**Eif4enif1 – Eukaryotic translation initiation factor 4E nuclear import factor 1, Rattus norvegicus**

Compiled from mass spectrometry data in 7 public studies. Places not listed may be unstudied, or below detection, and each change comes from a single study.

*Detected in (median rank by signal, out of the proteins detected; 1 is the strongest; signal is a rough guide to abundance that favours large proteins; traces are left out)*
- heart primordium: #2600 of 7200 (1 study)
- primitive heart tube: #2700 of 7100 (1 study)
- neurointermediate lobe of pituitary: #3100 of 7800 (1 study)
- cultured neuronal cells: #4000 of 6300 (1 study)
- INS-1E cells: #5600 of 10000 (1 study)

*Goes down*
- rat INS-1E insulinoma cells; thapsigargin 200 nM (16 h) vs untreated: 1.4× (n=2)
- rat INS-1E insulinoma cells; thapsigargin 200 nM (24 h) vs untreated: 1.3× (n=2)
- spinal cord of adult Sprague-Dawley rats; cryoapplication spinal cord injury site vs intact (15 h): 2.6× (n=2)

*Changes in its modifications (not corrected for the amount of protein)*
- S712 phosphorylation (D4ACF1): differentiated rat L6 myotubes; thapsigargin vs untreated: 2.8× higher (n=4)
- S74 phosphorylation (D4ACF1): differentiated rat L6 myotubes; hyperosmotic stress vs untreated: 2.9× lower (n=3)
- T769 phosphorylation (D4ACF1): differentiated rat L6 myotubes; DNP vs untreated: 6.1× lower (n=4)
- T769 phosphorylation (D4ACF1): differentiated rat L6 myotubes; aripiprazole vs untreated: 2.5× lower (n=4)
- T769 phosphorylation (D4ACF1): differentiated rat L6 myotubes; hyperosmotic stress vs untreated: 1.8× lower (n=3)